Proteome of Staphylococcus aureus clinical isolate BPH2819 after 2 h in RPMI 1640 (1 to 201 of 1005)

Staphylococcus aureus strain BPH2819 is a clinical isolate included in a reference dataset of sepsis-causing bacteria. It was grown overnight in brain heart infusion broth and then held for 2 h in RPMI 1640 medium. Washed cells were lysed enzymatically and mechanically, and their digested proteins were measured by SWATH mass spectrometry against the strain's own predicted proteome.

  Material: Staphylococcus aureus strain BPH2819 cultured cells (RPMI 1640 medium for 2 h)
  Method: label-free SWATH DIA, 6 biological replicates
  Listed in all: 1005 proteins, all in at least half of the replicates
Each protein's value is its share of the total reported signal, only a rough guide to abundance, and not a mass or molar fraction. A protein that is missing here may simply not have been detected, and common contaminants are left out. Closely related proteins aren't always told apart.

  pflB – Formate acetyltransferase: 6.7%
  tuf – Elongation factor Tu: 4.8%
  gapA1 – Glyceraldehyde-3-phosphate dehydrogenase 1: 4.5%
  adh – Alcohol dehydrogenase: 2.2%
  fusA – Elongation factor G: 1.6%
  SACOL1759 – Putative universal stress protein SACOL1759: 1.5%
  eno – Enolase: 1.4%
  pyk – Pyruvate kinase: 1.4%
  fda – Fructose-bisphosphate aldolase class 1: 1.3%
  pdhD – Dihydrolipoyl dehydrogenase: 1.2%
  asp23 – Alkaline shock protein 23: 1.2%
  ldh1 – L-lactate dehydrogenase 1: 1.1%
  rplL – Large ribosomal subunit protein bL12: 1.1%
  pdhC – Dihydrolipoyllysine-residue acetyltransferase component of pyruvate dehydrogenase complex: 0.97%
  thrS – Threonine--tRNA ligase: 0.87%
  pdhB – Pyruvate dehydrogenase E1 component subunit beta: 0.81%
  hup – DNA-binding protein HU: 0.79%
  ldhD – D-lactate dehydrogenase: 0.74%
  cysK – Cysteine synthase: 0.74%
  atpD – ATP synthase subunit beta: 0.73%
  pgk – Phosphoglycerate kinase: 0.73%
  rpsE – Small ribosomal subunit protein uS5: 0.7%
  rpsC – Small ribosomal subunit protein uS3: 0.7%
  tkt – Transketolase: 0.64%
  purH – Bifunctional purine biosynthesis protein PurH: 0.64%
  rpoB – DNA-directed RNA polymerase subunit beta: 0.63%
  mqo2 – Probable malate:quinone oxidoreductase 2: 0.62%
  dnaK – Chaperone protein DnaK: 0.62%
  rpsA – Small ribosomal subunit protein bS1: 0.62%
  rpsF – Small ribosomal subunit protein bS6: 0.61%
  rplE – Large ribosomal subunit protein uL5: 0.61%
  sodA – Superoxide dismutase [Mn/Fe] 1: 0.6%
  rpoC – DNA-directed RNA polymerase subunit beta': 0.59%
  pgi – Glucose-6-phosphate isomerase: 0.59%
  ackA – Acetate kinase: 0.58%
  guaB – Inosine-5'-monophosphate dehydrogenase: 0.57%
  glnA – Glutamine synthetase: 0.56%
  atpA – ATP synthase subunit alpha: 0.55%
  rplF – Large ribosomal subunit protein uL6: 0.54%
  gnd – 6-phosphogluconate dehydrogenase, decarboxylating: 0.54%
  ahpC – Alkyl hydroperoxide reductase C: 0.53%
  tsf – Elongation factor Ts: 0.52%
  argF – Ornithine carbamoyltransferase: 0.52%
  rpsD – Small ribosomal subunit protein uS4: 0.52%
  ptsH – Phosphocarrier protein HPr: 0.51%
  tpiA – Triosephosphate isomerase: 0.5%
  purL – Phosphoribosylformylglycinamidine synthase subunit PurL: 0.49%
  rpsM – Small ribosomal subunit protein uS13: 0.49%
  pdhA – Pyruvate dehydrogenase E1 component subunit alpha: 0.48%
  ftsZ – Cell division protein FtsZ: 0.47%
  rplM – Large ribosomal subunit protein uL13: 0.47%
  carB – Carbamoyl phosphate synthase large chain: 0.47%
  ptsI – Phosphoenolpyruvate-protein phosphotransferase: 0.46%
  rpsI – Small ribosomal subunit protein uS9: 0.45%
  ldh2 – L-lactate dehydrogenase 2: 0.45%
  fba – Fructose-bisphosphate aldolase: 0.43%
  rplA – Large ribosomal subunit protein uL1: 0.42%
  rpsB – Small ribosomal subunit protein uS2: 0.39%
  rpsJ – Small ribosomal subunit protein uS10: 0.39%
  pdxS – Pyridoxal 5'-phosphate synthase subunit PdxS: 0.39%
  SACOL1789 – UPF0478 protein SACOL1789: 0.39%
  rplU – Large ribosomal subunit protein bL21: 0.37%
  arcA – Arginine deiminase: 0.37%
  tig – Trigger factor: 0.35%
  rplS – Large ribosomal subunit protein bL19: 0.35%
  floA – Flotillin-like protein FloA: 0.34%
  purD – Phosphoribosylamine--glycine ligase: 0.34%
  pyrC – Dihydroorotase: 0.34%
  rpoA – DNA-directed RNA polymerase subunit alpha: 0.33%
  pta – Phosphate acetyltransferase: 0.32%
  rplB – Large ribosomal subunit protein uL2: 0.32%
  glpD – Aerobic glycerol-3-phosphate dehydrogenase: 0.31%
  gatB – Aspartyl/glutamyl-tRNA(Asn/Gln) amidotransferase subunit B: 0.29%
  butA – Diacetyl reductase [(S)-acetoin forming]: 0.28%
  gpmI – 2,3-bisphosphoglycerate-independent phosphoglycerate mutase: 0.28%
  rpsH – Small ribosomal subunit protein uS8: 0.28%
  pfkA – ATP-dependent 6-phosphofructokinase: 0.28%
  rplY – Large ribosomal subunit protein bL25: 0.28%
  rpmC – Large ribosomal subunit protein uL29: 0.28%
  acpP – Acyl carrier protein: 0.28%
  upp – Uracil phosphoribosyltransferase: 0.28%
  narG – nitrate reductase subunit alpha: 0.27%
  purB – Adenylosuccinate lyase: 0.27%
  infB – Translation initiation factor IF-2: 0.27%
  guaA – GMP synthase [glutamine-hydrolyzing]: 0.25%
  pdp – Pyrimidine-nucleoside phosphorylase: 0.25%
  ald1 – Alanine dehydrogenase 1: 0.25%
  codY – Global transcriptional regulator CodY: 0.25%
  SACOL0944 – Type II NADH:quinone oxidoreductase: 0.25%
  purM – Phosphoribosylformylglycinamidine cyclo-ligase: 0.24%
  cshA – DEAD-box ATP-dependent RNA helicase CshA: 0.24%
  SACOL0912 – UPF0337 protein SACOL0912: 0.24%
  glyQS – Glycine--tRNA ligase: 0.24%
  frr – Ribosome-recycling factor: 0.23%
  rpmD – Large ribosomal subunit protein uL30: 0.23%
  purA – Adenylosuccinate synthetase: 0.22%
  pnp – Polyribonucleotide nucleotidyltransferase: 0.22%
  groEL – Chaperonin GroEL: 0.22%
  hpf – Ribosome hibernation promotion factor: 0.22%
  tal – transaldolase: 0.21%
  lacG – 6-phospho-beta-galactosidase: 0.21%
  menB – 1,4-dihydroxy-2-naphthoyl-CoA synthase: 0.21%
  arcB – Ornithine carbamoyltransferase, catabolic: 0.21%
  arcC1 – Carbamate kinase 1: 0.2%
  rplJ – Large ribosomal subunit protein uL10: 0.19%
  purQ – Phosphoribosylformylglycinamidine synthase subunit PurQ: 0.19%
  rpsL – Small ribosomal subunit protein uS12: 0.19%
  deoD2 – purine-nucleoside phosphorylase: 0.19%
  rplK – Large ribosomal subunit protein uL11: 0.19%
  purC – Phosphoribosylaminoimidazole-succinocarboxamide synthase: 0.19%
  serS – Serine--tRNA ligase: 0.19%
  glmS – Glutamine--fructose-6-phosphate aminotransferase [isomerizing]: 0.19%
  SACOL1801 – Putative dipeptidase SACOL1801: 0.18%
  lysS – Lysine--tRNA ligase: 0.18%
  ileS – Isoleucine--tRNA ligase: 0.18%
  pyc – pyruvate carboxylase: 0.18%
  ilvE – Probable branched-chain-amino-acid aminotransferase: 0.18%
  glyA – Serine hydroxymethyltransferase: 0.18%
  purS – phosphoribosylformylglycinamidine synthase subunit PurS: 0.18%
  acnA – Aconitate hydratase A: 0.18%
  qoxA – Probable quinol oxidase subunit 2: 0.18%
  tdcB – L-threonine dehydratase catabolic TdcB: 0.18%
  nirB – NAD(P)/FAD-dependent oxidoreductase: 0.17%
  ppaC – Probable manganese-dependent inorganic pyrophosphatase: 0.17%
  trxA – Thioredoxin: 0.17%
  rpmE2 – Large ribosomal subunit protein bL31B: 0.17%
  gluD – NAD-specific glutamate dehydrogenase: 0.17%
  pyrG – CTP synthase: 0.17%
  sucC – Succinate--CoA ligase [ADP-forming] subunit beta: 0.16%
  SACOL1902 – UPF0342 protein SACOL1902: 0.16%
  rpsG – Small ribosomal subunit protein uS7: 0.16%
  asnS – Asparagine--tRNA ligase: 0.16%
  SACOL2163 – UPF0457 protein SACOL2163: 0.16%
  fhs – Formate--tetrahydrofolate ligase: 0.16%
  ftsA – Cell division protein FtsA: 0.16%
  dltA – D-alanine--D-alanyl carrier protein ligase: 0.16%
  SACOL1912 – glucosamine-6-phosphate isomerase: 0.15%
  pyrD – quinone-dependent dihydroorotate dehydrogenase: 0.15%
  trxB – Thioredoxin reductase: 0.15%
  ftsH – ATP-dependent metallopeptidase FtsH/Yme1/Tma family protein: 0.15%
  gltX – Glutamate--tRNA ligase: 0.15%
  gatA – Glutamyl-tRNA(Gln) amidotransferase subunit A: 0.15%
  deoB – Phosphopentomutase: 0.15%
  argS – Arginine--tRNA ligase: 0.15%
  SACOL2296 – Putative 2-hydroxyacid dehydrogenase SACOL2296: 0.14%
  typA – translational GTPase TypA: 0.14%
  rplD – Large ribosomal subunit protein uL4: 0.14%
  pepF – oligoendopeptidase F: 0.14%
  rpsS – Small ribosomal subunit protein uS19: 0.14%
  dat – D-alanine aminotransferase: 0.13%
  purF – Amidophosphoribosyltransferase: 0.13%
  clpC – ATP-dependent Clp protease ATP-binding subunit ClpC: 0.13%
  hchA – Protein/nucleic acid deglycase HchA: 0.13%
  icd – Isocitrate dehydrogenase [NADP]: 0.13%
  sarA – Transcriptional regulator SarA: 0.13%
  adk – Adenylate kinase: 0.13%
  rnj2 – Ribonuclease J 2: 0.13%
  prs – Ribose-phosphate pyrophosphokinase: 0.13%
  dnaN – Beta sliding clamp: 0.13%
  alaS – Alanine--tRNA ligase: 0.12%
  valS – Valine--tRNA ligase: 0.12%
  pyrB – Aspartate carbamoyltransferase catalytic subunit: 0.12%
  SACOL0089 – oleate hydratase: 0.12%
  rplQ – Large ribosomal subunit protein bL17: 0.12%
  rnj1 – Ribonuclease J 1: 0.12%
  purK – N5-carboxyaminoimidazole ribonucleotide synthase: 0.12%
  SACOL0973 – Uncharacterized protein SACOL0973: 0.12%
  aspS – Aspartate--tRNA ligase: 0.12%
  efp – Elongation factor P: 0.12%
  rpsK – Small ribosomal subunit protein uS11: 0.12%
  SACOL2561 – hydroxymethylglutaryl-CoA synthase: 0.12%
  hemL1 – Glutamate-1-semialdehyde 2,1-aminomutase 1: 0.12%
  fabF – 3-oxoacyl-[acyl-carrier-protein] synthase 2: 0.11%
  rplW – Large ribosomal subunit protein uL23: 0.11%
  yajC – preprotein translocase subunit YajC: 0.11%
  SACOL0918 – Iron-sulfur cluster assembly SufBD family protein SACOL0918: 0.11%
  SACOL1427 – ATP-binding cassette domain-containing protein: 0.11%
  SACOL0457 – UPF0355 protein SACOL0457: 0.11%
  fabI – enoyl-[acyl-carrier-protein] reductase FabI: 0.11%
  SACOL1792 – DUF4479 domain-containing protein: 0.11%
  SACOL0792 – class 1b ribonucleoside-diphosphate reductase subunit alpha: 0.11%
  ptsG – PTS system glucose-specific EIICBA component: 0.11%
  rplC – Large ribosomal subunit protein uL3: 0.11%
  SACOL1753 – universal stress protein: 0.11%
  SACOL2114 – Putative aldehyde dehydrogenase: 0.11%
  proS – Proline--tRNA ligase: 0.11%
  purE – 5-(carboxyamino)imidazole ribonucleotide mutase: 0.11%
  arcC2 – Carbamate kinase 2: 0.11%
  pyrH – Uridylate kinase: 0.11%
  nusA – transcription termination/antitermination protein NusA: 0.11%
  SACOL0599 – Uncharacterized epimerase/dehydratase SACOL0599: 0.11%
  clpP – ATP-dependent Clp protease proteolytic subunit: 0.11%
  crr – PTS system glucose-specific EIIA component: 0.11%
  moeA – Molybdopterin molybdenumtransferase: 0.1%
  rplV – Large ribosomal subunit protein uL22: 0.1%
  narH – nitrate reductase subunit beta: 0.1%
  SACOL2301 – Putative formate dehydrogenase SACOL2301: 0.1%
  modA – molybdate ABC transporter substrate-binding protein: 0.1%
  secA1 – Protein translocase subunit SecA 1: 0.1%
  clpB – Chaperone protein ClpB: 0.1%
  ahpF – Alkyl hydroperoxide reductase subunit F: 0.097%

Formate acetyltransferase heads the list, with elongation factor Tu and glyceraldehyde-3-phosphate dehydrogenase 1 close behind. Further down are the alcohol and lactate dehydrogenases, pyruvate dehydrogenase subunits and ribosomal proteins. The stress protein Asp23 and the nucleoid protein HU are also among the most abundant.